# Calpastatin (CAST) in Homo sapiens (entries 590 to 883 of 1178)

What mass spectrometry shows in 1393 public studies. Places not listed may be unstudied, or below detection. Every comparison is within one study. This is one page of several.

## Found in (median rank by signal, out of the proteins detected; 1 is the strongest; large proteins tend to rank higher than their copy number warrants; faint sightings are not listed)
- hepatocyte spheroids  rank 1200 of 3200 (3 studies, 1100 to 1600)
- myocardium  rank 1100 of 2800 (1 study)
- T2 cells  rank 1400 of 4700 (1 study)
- T47D cells  rank 1500 of 4800 (7 studies, 690 to 2100)
- low-density neutrophils  rank 1200 of 3200 (1 study)
- HEK293A cells  rank 1400 of 4400 (1 study)
- skull  rank 1400 of 4200 (2 studies, 790 to 2000)
- peripheral blood leukocytes  rank 1400 of 4100 (1 study)
- myospheres  rank 1100 of 2500 (1 study)
- hippocampus  rank 1400 of 4200 (3 studies, 970 to 3300)
- placental villi (Homo sapiens with Zika virus)  rank 1200 of 3200 (1 study)
- cultured adipocytes  rank 1700 of 6000 (1 study)
- HSB-2 cells  rank 1200 of 3300 (1 study)
- skeletal muscle  rank 1000 of 2100 (12 studies, middle half 710 to 1400)
- Huh7 cells (Homo sapiens with MERS coronavirus)  rank 1800 of 6900 (1 study)
- ML-2 cells  rank 1700 of 5800 (1 study)
- white matter  rank 1300 of 3600 (3 studies, 1200 to 1500)
- RS4;11 cells  rank 1700 of 5800 (1 study)
- UM-UC-3 cells  rank 1400 of 4100 (2 studies, 1400 to 1500)
- occipital cortex  rank 1400 of 3800 (1 study)
- adipose-derived stem cells  rank 1200 of 3100 (1 study)
- OCI-AML2 cells  rank 1700 of 6100 (1 study)
- jejunal enteroids  rank 1800 of 6700 (1 study)
- A2780 cells  rank 1900 of 7300 (3 studies, 400 to 4800)
- embryo  rank 780 of 1200 (1 study)
- OMM2.5 cells  rank 1300 of 3400 (1 study)
- iPSC-derived midbrain dopaminergic neurons  rank 1900 of 6800 (2 studies, 730 to 3000)
- pancreatic tumor epithelium  rank 1300 of 3200 (1 study)
- endometrial stromal cells  rank 810 of 1300 (1 study)
- RD cells  rank 2000 of 7700 (2 studies, 1600 to 2500)
- coronary artery smooth muscle cells  rank 1400 of 3600 (2 studies, 580 to 2200)
- bone marrow stromal stem cells  rank 1400 of 3700 (1 study)
- ovary  rank 1400 of 3600 (2 studies, 1300 to 1500)
- HEK293T cells  rank 1700 of 5500 (40 studies, middle half 1300 to 2100)
- glioblastoma tumor  rank 1300 of 3100 (1 study)
- OCI-AML3 cells  rank 1700 of 5100 (2 studies, 1600 to 1700)
- skull bone marrow  rank 1500 of 4300 (1 study)
- placental villi  rank 1300 of 3200 (1 study)
- neural stem cells  rank 2200 of 8400 (2 studies, 2100 to 2200)
- AML blasts  rank 1800 of 5800 (2 studies, 1000 to 2600)
- craniopharyngioma  rank 1400 of 3600 (1 study)
- adrenal gland  rank 1900 of 6300 (3 studies, 1600 to 3100)
- stem cell-derived cardiomyocyte aggregates  rank 1500 of 4000 (1 study)
- BLM cells  rank 2100 of 7700 (1 study)
- hepatocytes  rank 1500 of 4100 (7 studies, 960 to 2300)
- infected red blood cells (Plasmodium falciparum with Homo sapiens)  rank 1000 of 1900 (1 study)
- PEO1 cells  rank 1900 of 6300 (1 study)
- pancreatic tumor stroma  rank 1000 of 1900 (1 study)
- iPSC-derived endothelial cells  rank 2000 of 6700 (1 study)
- NLF cells  rank 1400 of 3600 (1 study)
- skeletal muscle fibers  rank 1200 of 2300 (6 studies, 500 to 1500)
- surgical drain fluid  rank 1000 of 1700 (1 study)
- A431 cells  rank 2200 of 7900 (3 studies, 2000 to 3000)
- thoracic aorta  rank 2000 of 6800 (1 study)
- SK-MEL-239 cells  rank 1700 of 4700 (1 study)
- meningioma  rank 1100 of 2100 (1 study)
- iPSC-derived cardiomyocytes  rank 1900 of 6100 (6 studies, 700 to 3200)
- gastric tumor stroma  rank 980 of 1500 (1 study)
- HepaRG cells  rank 1200 of 2200 (3 studies, 1000 to 1200)
- kidney organoids  rank 1600 of 3800 (2 studies, 1400 to 1700)
- frontal cortex  rank 1500 of 3700 (5 studies, 760 to 1600)
- T-REx-293 cells  rank 2100 of 7100 (2 studies, 2000 to 2300)
- HFF cells infected with parasites (Toxoplasma gondii with Homo sapiens)  rank 1600 of 4000 (1 study)
- jejunal enterocytes  rank 2000 of 6200 (1 study)
- gastric tumor tissue  rank 980 of 1500 (1 study)
- HepG2 cells  rank 2000 of 6200 (19 studies, middle half 1700 to 2200)
- prostate cancer cells  rank 2400 of 8400 (2 studies, 2300 to 2400)
- patient-derived glioblastoma cells  rank 1600 of 4100 (1 study)
- stem cell-derived cerebral organoids  rank 1900 of 5600 (1 study)
- WM-266-4 cells  rank 1300 of 2500 (1 study)
- thymus  rank 1400 of 3100 (1 study)
- NCI-H292 cells  rank 1200 of 2000 (1 study)
- temporal lobe  rank 1600 of 3800 (1 study)
- C-28/I2 cells  rank 1600 of 3800 (1 study)
- CuFi-5 cells  rank 1600 of 3700 (1 study)
- 786-O cells  rank 1200 of 2200 (1 study)
- CD34+ bone marrow cells  rank 1700 of 4100 (1 study)
- HMy2.C1R cells  rank 2300 of 7700 (1 study)
- C3A cells  rank 1600 of 3400 (1 study)
- KCNR cells  rank 2500 of 8700 (1 study)
- HEL92.1.7 cells  rank 2100 of 5800 (1 study)
- HSMM-C3 cells  rank 1700 of 4100 (1 study)
- pancreatic β-like cell spheroids  rank 1300 of 2400 (1 study)
- Huh7 xenograft tumor (Homo sapiens with Mus musculus)  rank 1800 of 4400 (1 study)
- hepatocyte-like cells  rank 1600 of 3300 (1 study)
- cortical organoids  rank 1900 of 4800 (1 study)
- NT2 cells  rank 2100 of 6100 (2 studies, 980 to 3300)
- brainstem  rank 1800 of 4000 (1 study)
- meninges  rank 1500 of 3100 (1 study)
- BT-474 cells  rank 2100 of 5800 (4 studies, 960 to 2800)
- substantia nigra  rank 2000 of 5000 (2 studies, 1500 to 2500)
- U937 cells  rank 2100 of 5800 (5 studies, 1900 to 2900)
- MEG-01 cells  rank 2400 of 7300 (2 studies, 2400 to 2500)
- Ramos cells  rank 2100 of 5500 (4 studies, 1800 to 2300)
- MOLM-13 cells  rank 2500 of 7600 (2 studies, 2300 to 2700)
- LN-18 cells  rank 1400 of 2300 (1 study)
- jejunal mucosa  rank 2300 of 6400 (1 study)
- SH-SY5Y cells  rank 2600 of 7500 (13 studies, middle half 1700 to 2900)
- bone marrow leukemic blasts  rank 1400 of 2200 (1 study)
- cerebral organoids  rank 2400 of 6100 (7 studies, 640 to 3400)
- SCaBER cells  rank 2200 of 5400 (1 study)
- AML cells  rank 2400 of 6000 (3 studies, 1500 to 3400)
- SCC-25 cells  rank 1700 of 3300 (1 study)
- 2-cell embryo  rank 2400 of 6100 (1 study)
- U1 cells (Homo sapiens with Human immunodeficiency virus 1)  rank 2500 of 6400 (1 study)
- SIG-M5 cells  rank 2400 of 5800 (1 study)
- temporal artery  rank 2000 of 4200 (1 study)
- NBL-S cells  rank 1900 of 3900 (1 study)
- 143B cells  rank 2100 of 4500 (1 study)
- MKN45 cells  rank 1500 of 2400 (1 study)
- LNCaP cells  rank 2000 of 4000 (7 studies, 1200 to 3000)
- vertebra bone marrow  rank 2300 of 5400 (1 study)
- BE(2)-C cells  rank 2700 of 7400 (1 study)
- rectal cancer  rank 2000 of 4000 (1 study)
- IMR-32 cells  rank 1800 of 3200 (1 study)
- NCI-H1650 cells  rank 1800 of 3300 (1 study)
- epithelium overlying fibroblastic foci  rank 1600 of 2500 (1 study)
- pelvis bone marrow  rank 2400 of 5500 (1 study)
- germinal vesicle oocytes  rank 2500 of 6000 (1 study)
- JeKo-1 cells  rank 2400 of 5500 (1 study)
- cardiac microtissue  rank 1800 of 3300 (1 study)
- iPSC-derived neural cells  rank 2900 of 8300 (1 study)
- neural progenitor cells  rank 2500 of 5700 (5 studies, 500 to 3900)
- SF188 cells  rank 1700 of 2800 (1 study)
- cerebellum  rank 2000 of 3800 (2 studies, 1900 to 2200)
- HSC-6 cells  rank 1900 of 3200 (1 study)
- Burkitt lymphoma tumor  rank 2300 of 4900 (1 study)
- high-grade glioma  rank 2300 of 4600 (1 study)
- occipital artery  rank 2200 of 4200 (1 study)
- OCI cells  rank 1800 of 2900 (1 study)
- brain  rank 2400 of 5100 (3 studies, 1700 to 4300)
- Mono-Mac-6 cells  rank 2600 of 6000 (1 study)
- differentiated neural progenitor cells  rank 2600 of 5900 (1 study)
- OE19 cells  rank 1900 of 3200 (1 study)
- SKM-1 cells  rank 2700 of 6000 (1 study)
- induced pluripotent stem cells  rank 3100 of 7900 (9 studies, middle half 2500 to 4300)
- induced neurons  rank 3100 of 7800 (2 studies, 1800 to 4400)
- diffuse intrinsic pontine glioma cells  rank 2200 of 3800 (1 study)
- Mast97 cells  rank 3300 of 8700 (1 study)
- medulloblastoma  rank 3100 of 7700 (2 studies, 1800 to 4300)
- temporal cortex  rank 2600 of 5300 (1 study)
- SK-N-BE(2) cells (Homo sapiens with Human alphaherpesvirus 3)  rank 2700 of 5600 (1 study)
- iPSC-derived cortical neurons  rank 2700 of 5500 (2 studies, 1800 to 3500)
- MDA-MB-415 cells  rank 2300 of 4000 (1 study)
- monocytes (Homo sapiens with Zika virus)  rank 1900 of 2800 (1 study)
- HEL cells  rank 2700 of 5500 (1 study)
- MOLT-4 cells  rank 3000 of 6100 (1 study)
- 2102Ep cells  rank 2200 of 3200 (1 study)
- OV231 cells  rank 3300 of 7200 (1 study)
- PLB-985 cells  rank 3000 of 5900 (1 study)
- brain organoids (Homo sapiens with Oropouche virus)  rank 2800 of 5200 (1 study)
- skin tumor  rank 3100 of 6500 (1 study)
- CD8+ CAR-T cells  rank 3100 of 6400 (1 study)
- MV4-11 cells  rank 3300 of 7000 (4 studies, 2600 to 4600)
- SK-N-BE(2) cells  rank 3200 of 6600 (2 studies, 2500 to 4000)
- IMR-90 cells  rank 3500 of 7500 (1 study)
- hippocampal graft (Homo sapiens with Mus musculus)  rank 3600 of 7600 (1 study)
- D283 Med cells  rank 4000 of 9600 (1 study)
- Jurkat cells  rank 3400 of 6500 (7 studies, 2200 to 5400)
- telencephalic organoids  rank 3200 of 5900 (1 study)
- HCC1937 cells  rank 2700 of 4100 (1 study)
- MAST109 cells  rank 4000 of 8700 (1 study)
- acute myeloid leukemia cells  rank 2800 of 4300 (1 study)
- Merkel cell carcinoma xenograft tumor (Homo sapiens with Mus musculus)  rank 4400 of 11000 (1 study)
- MM6 cells  rank 3300 of 5900 (1 study)
- induced hepatocytes  rank 3300 of 5900 (1 study)
- SK-N-BE(2)-C cells  rank 3000 of 4700 (1 study)
- perirhinal cortex  rank 3100 of 4900 (1 study)
- A673 cells  rank 3400 of 5900 (2 studies, 2800 to 4000)
- NT2-D1 cells  rank 3100 of 4800 (1 study)
- blastocyst  rank 3500 of 5800 (1 study)
- H9 embryonic stem cells  rank 3100 of 4600 (1 study)
- LGG275 astrocytoma cells  rank 3400 of 5300 (1 study)
- CD4+ CAR-T cells  rank 3400 of 5100 (1 study)
- medulloblastoma tumor  rank 4400 of 8300 (1 study)
- CA1 region of hippocampus  rank 3600 of 5300 (1 study)
- iPSC-derived neurons  rank 4200 of 6900 (5 studies, 3000 to 4600)
- HEK293T cells (Homo sapiens with Severe acute respiratory syndrome coronavirus 2)  rank 3700 of 5200 (1 study)
- hESC-derived organoids  rank 4400 of 7200 (1 study)
- NB4 cells  rank 4000 of 6000 (1 study)
- iPSC-derived cardiac cells  rank 4400 of 6800 (1 study)
- NCI-H660 cells  rank 5800 of 9500 (1 study)

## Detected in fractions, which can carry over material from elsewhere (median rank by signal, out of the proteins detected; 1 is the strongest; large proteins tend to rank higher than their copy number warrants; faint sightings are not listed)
- fibroblasts, cytosol  rank 75 of 6100 (1 study)
- fibroblasts, cytosol (Homo sapiens with Murine respirovirus)  rank 84 of 5900 (1 study)
- fibroblasts, organelles (Homo sapiens with Murine respirovirus)  rank 170 of 6700 (1 study)
- fibroblasts, organelles  rank 180 of 6700 (1 study)
- hippocampus, lysis buffer extract  rank 160 of 4300 (1 study)
- red blood cells, membranes  rank 84 of 1100 (1 study)
- lung microvascular endothelial cells, culture medium  rank 50 of 300 (1 study)
- hemodialysis filter membrane eluate, eluate  rank 99 of 1000 (1 study)
- HBEC34-KT cells, culture medium  rank 110 of 1400 (1 study)
- MDA-MB-231 cells, perchloric acid-soluble fraction  rank 77 of 540 (1 study)
- retina, lysis buffer extract  rank 240 of 4400 (1 study)
- SUIT-2 cells, culture medium  rank 160 of 1900 (1 study)
- blood, depleted of abundant proteins  rank 130 of 1100 (1 study)
- MHCC97L cells, culture medium  rank 130 of 1100 (1 study)
- hippocampus, RIPA buffer extract  rank 250 of 4200 (1 study)
- RPE1 cells, DNA-protein cross-links  rank 190 of 2200 (1 study)
- aorta, heparin cation exchange peak  rank 180 of 1900 (1 study)
- engineered vascular tissue, soluble extract  rank 370 of 8100 (1 study)
- PANC-1 cells, culture medium  rank 260 of 2800 (1 study)
- HNSCC cell lines, culture medium  rank 280 of 3000 (1 study)
- pancreatic ductal adenocarcinoma cells, secretome  rank 280 of 3100 (1 study)
- fibroblasts, nucleus  rank 420 of 6600 (1 study)
- pancreatic stellate cells, culture medium  rank 240 of 2100 (1 study)
- HaCaT cells, culture medium  rank 170 of 980 (2 studies, 100 to 230)
- pancreatic cancer cell lines, cell surface  rank 320 of 3600 (1 study)
- BEAS-2B cells, nucleus  rank 320 of 3600 (1 study)
- fibroblasts, nucleus (Homo sapiens with Murine respirovirus)  rank 440 of 6600 (1 study)
- glioblastoma cells, culture medium  rank 270 of 2400 (1 study)
- nasal epithelial cells, mucus  rank 360 of 4000 (1 study)
- KM12L4a cells, culture medium  rank 320 of 2700 (1 study)
- bronchoalveolar lavage fluid, depleted of abundant proteins  rank 250 of 1700 (1 study)
- 16HBE14o- cells, extracellular vesicles  rank 220 of 1200 (1 study)
- MDA-MB-231 cells, culture medium  rank 320 of 2500 (2 studies, 260 to 380)
- MDA-MB-231 cells, cytosol  rank 430 of 4200 (1 study)
- wound fluid, peptide fraction (<30 kDa filtrate)  rank 200 of 840 (1 study)
- MDA-MB-231 cells, sheddome supernatant  rank 310 of 2100 (1 study)
- frontal cortex, sarkosyl-insoluble fraction  rank 180 of 720 (1 study)
- neutrophils, cytosol  rank 270 of 1500 (1 study)
- A549 cells, culture medium  rank 370 of 2900 (2 studies, 280 to 460)
- bronchial epithelial cells, mucus  rank 450 of 4000 (1 study)
- ASC52telo cells, extracellular vesicles  rank 440 of 3700 (1 study)
- HCT116 cells, cytoplasm  rank 380 of 2700 (1 study)
- keratinocytes, culture medium  rank 300 of 1600 (1 study)
- skin, cellular extract  rank 290 of 1500 (1 study)
- MIA PaCa-2 cells, culture medium  rank 390 of 2600 (2 studies, 290 to 490)
- retina, RIPA buffer extract  rank 520 of 4600 (1 study)
- Huh7 cells, cytoplasm  rank 600 of 5700 (1 study)
- H1703 cells, culture medium  rank 270 of 1100 (1 study)
- BxPC-3 cells, culture medium  rank 420 of 2600 (1 study)
- MDA-MB-468 cells, culture medium  rank 430 of 2400 (1 study)
- LN-308 cells, culture medium  rank 290 of 1100 (1 study)
- HEK293 cells, nucleoplasm  rank 540 of 3400 (1 study)
- pancreatic cancer cell lines, culture medium  rank 390 of 1800 (1 study)
- HPDE cells, culture medium  rank 430 of 2000 (1 study)
- brain microvascular endothelial cells, culture medium  rank 400 of 1700 (1 study)
- myotubes, culture medium  rank 490 of 2500 (1 study)
- SiHa cells, cytoplasm  rank 460 of 2200 (1 study)
- RKO cells, culture medium  rank 470 of 2200 (1 study)
- HEK293 cells, culture medium  rank 530 of 2500 (1 study)
- HS-5 cells, culture medium  rank 460 of 1900 (1 study)
- plasma cells, cell surface  rank 630 of 3500 (1 study)
- iPSC-derived astrocytes, culture medium  rank 600 of 3100 (1 study)
- dental pulp stem cells, culture medium  rank 520 of 2300 (1 study)
- bone marrow mesenchymal stromal cells, culture medium  rank 490 of 1900 (1 study)
- 3D bone model, culture medium  rank 560 of 2300 (1 study)
- SW480 cells, culture medium  rank 870 of 5100 (1 study)
- LS1034 cells, culture medium  rank 950 of 5700 (1 study)
- aorta, whole extract  rank 590 of 2000 (1 study)
- foreskin fibroblasts, cytoplasm  rank 1000 of 5900 (1 study)
- lung, soluble fraction  rank 640 of 2300 (1 study)
- N/TERT keratinocytes, cell surface  rank 740 of 2800 (1 study)
- angular gyrus, sarkosyl-insoluble fraction  rank 910 of 4000 (1 study)
- NCI-H358 tumoroids, extracellular matrix extract  rank 730 of 2500 (1 study)
- BEAS-2B cells, cytoplasm  rank 910 of 3800 (1 study)
- HEK293F cells, cytoplasm  rank 1100 of 5700 (1 study)
- iPSC-derived cardiac fibroblast matrix, decellularized extracellular matrix  rank 1300 of 5700 (1 study)
- metastatic melanoma tissue, extracellular vesicles  rank 1400 of 6000 (1 study)
- glioblastoma cells, mitochondria-associated membranes  rank 1600 of 7500 (1 study)
- HEK293 cells, soluble fraction  rank 1200 of 4300 (1 study)
- 16HBE14o- cells, microvesicles (Homo sapiens with Mycobacteroides abscessus)  rank 1300 of 4500 (1 study)
- MDA-MB-231 cells, nucleus  rank 1400 of 4600 (1 study)
- cerebral cortex, synaptoneurosomes  rank 1500 of 5400 (1 study)
- spinal cord, synaptoneurosomes  rank 1600 of 5500 (1 study)

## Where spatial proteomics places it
- cytoplasm  MRC-5 cells, fibroblasts, liver
- cytosol, including cytoskeleton  HCC827 cells, MCF7 cells, NCI-H322 cells

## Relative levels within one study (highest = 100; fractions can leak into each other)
- pleura cancer cell lines 100, urinary tract cancer cells 89, pancreas cancer cell lines 86, stomach cancer cell lines 84, down to biliary tract cancer cell lines 25
- HCC1419 cells 100, BT-20 cells 94, SUM149PT cells 84, HCC1143 cells 73, down to CAL-51 cells 30
- SUM185PE cells 100, MDA-MB-468 cells 35, MDA-MB-231 cells 35, HCC1937 cells 26, down to HCC2157 cells 8
- foreskin fibroblasts 100, embryoid bodies 17, induced pluripotent stem cells 10
- RKO cells 100, HT-29 cells 57, induced pluripotent stem cells 16
- foreskin fibroblasts 100, embryoid bodies 39, embryonic stem cells 25
- foreskin fibroblasts 100, embryoid bodies 52, embryonic stem cells 24
- epidermis 100, dermis 28, stratum corneum 27, subcutis 17
- UT-7 cells 100, SET-2 cells 48, SD-1 cells 47, MM1 cells 37, down to EOL-1 cells 3
- SK-MEL-1 cells 100, SH-4 cells 82, A375 cells 73, G-361 cells 66, down to SK-MEL-3 cells 46
- TALL-104 cells 100, CCRF-HSB-2 cells 57, HAL-01 cells 52, SUP-B15 cells 49, down to ALL-SIL cells 6
- Hs 766T cells 100, PL45 cells 39, AsPC-1 cells 24, MIA PaCa-2 cells 11
- foreskin fibroblasts 100, embryonic stem cells 7, 2102Ep cells 6
- HFE cells 100, MKN cells 88, NUGC cells 15
- HUVEC 100, iPSC-derived endothelial cells 38, induced pluripotent stem cells 3
- fractions of trophectoderm stem cells: whole 100, extracellular vesicles 28
- CAL-33 cells 100, SK-N-AS cells 35, HEK293T cells 12, Jurkat cells 3
- RPE1 cells 100, HCT116 cells 64, U2OS cells 62, HEK293T cells 38
- SNU-387 cells 100, Hep3B cells 47, HLE cells 46, HuH-6 cells 43, down to HepG2 cells 11
- NCI-H2030 cells 100, SK-MEL-2 cells 83, SK-MEL-147 cells 75, NCI-H1975 cells 67, down to Jurkat cells 7
- Panc 10.05 cells 100, PANC-1 cells 70, SW1990 cells 65, AsPC-1 cells 59, down to MIA PaCa-2 cells 26
- GAMG cells 100, A549 cells 83, K562 cells 58, U2OS cells 48, down to Jurkat cells 7
- SNU-387 cells 100, Hep3B cells 48, HLE cells 46, Huh-6 cells 44, down to HepG2 cells 11
- NCI-H1975 cells culture medium 100, NCI-H1437 cells culture medium 80, NCI-H23 cells culture medium 34
- CaOV3 cells 100, SK-OV-3 cells 86, NIH:OVCAR-3 cells 65, JHOC-5 cells 60, down to OVSAHO cells 31
- fractions of neural stem cells: cytosol 100, whole 89, nucleus 42
- MDA-MB-231 cells 100, MCF10A cells 60, BT-549 cells 31